Title: PE 38:7

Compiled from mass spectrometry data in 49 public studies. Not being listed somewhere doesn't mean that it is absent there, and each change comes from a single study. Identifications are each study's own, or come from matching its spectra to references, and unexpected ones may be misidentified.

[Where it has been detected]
  liver (Mus musculus)  11 studies
  blood plasma (Homo sapiens)  5 studies
  blood plasma (Mus musculus)  4 studies
  retina (Mus musculus)  3 studies
  cerebral cortex (Mus musculus)  3 studies
  Huh-7 Lok cells (Homo sapiens)  2 studies
  kidney (Mus musculus)  2 studies
  sciatic nerve (Mus musculus)  2 studies
  skeletal muscle (Mus musculus)  2 studies
  basal ganglia (Mus musculus)  2 studies
  cerebellum (Mus musculus)  2 studies
  hippocampus (Mus musculus)  2 studies
  hypothalamus (Mus musculus)  2 studies
  medulla (Mus musculus)  2 studies
  midbrain (Mus musculus)  2 studies
  olfactory bulb (Mus musculus)  2 studies
  pons (Mus musculus)  2 studies
  thalamus (Mus musculus)  2 studies
  eggs (Aedes albopictus)  1 study
  shoot (Arabidopsis thaliana)  1 study
  fruit (Fragaria x ananassa)  1 study
  urine (Homo sapiens)  1 study
  Huh7 cells (Homo sapiens)  1 study
  blood serum (Homo sapiens)  1 study
  GSC 8-11 cells (Homo sapiens)  1 study
  BT-549 cells (Homo sapiens)  1 study
  prostate (Homo sapiens)  1 study
  hepatocytes (Homo sapiens)  1 study
  umbilical cord blood plasma (Homo sapiens)  1 study
  cord blood plasma (Homo sapiens)  1 study
  brain organoids (Homo sapiens)  1 study
  frontal cortex (Homo sapiens)  1 study
  brown adipose tissue (Mus musculus)  1 study
  small intestine (Mus musculus)  1 study
  white adipose tissue (Mus musculus)  1 study
  dorsal root ganglion (Mus musculus)  1 study
  macrophages (Mus musculus)  1 study
  epididymal adipose tissue (Mus musculus)  1 study
  lung airways (Mus musculus)  1 study
  ear skin (Mus musculus)  1 study
  CH12 cells (Mus musculus)  1 study
  lung (Mus musculus)  1 study
  mPDAC1 cells (Mus musculus)  1 study
  pancreatic cancer cells (Mus musculus)  1 study
  brain (Mus musculus)  1 study
  leaf (Ocimum basilicum)  1 study
  supraspinatus muscle (Rattus norvegicus)  1 study
  distal colon (Rattus norvegicus)  1 study
  colon (Rattus norvegicus)  1 study
  intestinal neoplasm (Rattus norvegicus)  1 study
  fruit (Solanum lycopersicum)  1 study
  cultured cells (Trypanosoma brucei brucei)  1 study

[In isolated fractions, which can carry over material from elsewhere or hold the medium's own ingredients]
  frontal cortex, extracellular vesicles (Homo sapiens)  1 study
  skeletal muscle, mitochondria (Mus musculus)  1 study
  gastrocnemius muscle, mitochondria (Rattus norvegicus)  1 study

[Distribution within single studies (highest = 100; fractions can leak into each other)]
  Mus musculus: cerebral cortex 100, olfactory bulb 93, hippocampus 77, basal ganglia 63, down to pons 50

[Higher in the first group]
  maternal blood plasma from pregnant women; delivery vs first trimester: 2.1x (n=56)
  plasma of pregnant women; delivery vs first trimester: 1.9x (n=44)
  blood plasma of Ldlr-/- mice fed a high-fat diet enriched in trans unsaturated fatty acids vs blood plasma of Ldlr-/- mice fed a high-fat diet enriched in cis unsaturated fatty acids; trans vs cis unsaturated high-fat diet: 3.9x (n=10)
  human BT-549 breast cancer cells; eleostearic acid (25 µM, 8 h) vs vehicle, both with non-targeting siRNA: 3.7x (n=3)
  human BT-549 breast cancer cells; eleostearic acid (25 µM, 8 h) vs vehicle, both with ACSL1 siRNA: 4.9x (n=3)
  colon of rats; fish oil vs control: 3.8x (n=3)
  colon of rats; fish oil vs no fish oil, both with AOM: 2.4x (n=3)
  distal colon of rats; fish oil vs no fish oil, with tumor: 8.7x (n=3)
  KrasG12D; Trp53-null mouse pancreatic ductal adenocarcinoma cells (mPDAC1) cultured in RPMI-1640; lipid-depleted vs lipid-replete serum, in RPMI: 7x (n=3)
  KrasG12D; Trp53-null mouse pancreatic ductal adenocarcinoma cells (mPDAC1) cultured in TIFM; lipid-depleted vs lipid-replete serum, in TIFM: 5.2x (n=3)
  KrasG12D; Trp53-null mouse pancreatic ductal adenocarcinoma cells (mPDAC1) cultured in TIFM supplemented with 1.149 mM arginine; lipid-depleted vs lipid-replete serum, in TIFM + arginine: 3.1x (n=3)
  KrasG12D; Trp53-null mouse pancreatic ductal adenocarcinoma cells (mPDAC1) cultured in TIFM supplemented with 1.149 mM arginine vs KrasG12D; Trp53-null mouse pancreatic ductal adenocarcinoma cells (mPDAC1) cultured in TIFM; arginine supplementation (1.149 mM) vs none, in TIFM with lipid-replete serum: 1.7x (n=3)
  left supraspinatus muscle of rats; 30 days after rotator cuff tear vs before tear: 1.9x (n=5)
  human urine; minimal change disease vs healthy: 6.1x (n=10)

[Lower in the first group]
  blood plasma of male C57BL/6 mice; high-fat diet vs control diet, at 16 weeks: 2.4x (n=10)
  mouse pancreatic ductal adenocarcinoma mPDAC1 cells cultured in RPMI; alpha-eleostearic acid (50 uM, 24 h) vs vehicle, in RPMI: 1.6x (n=3)

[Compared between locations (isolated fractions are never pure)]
  brain regions of 92-week-old wild-type C57BL/6N mice; cerebellum vs cerebral cortex: 2.2x lower (n=16)
  Homo sapiens; cord blood vs first trimester maternal plasma: 1.8x lower (n=44)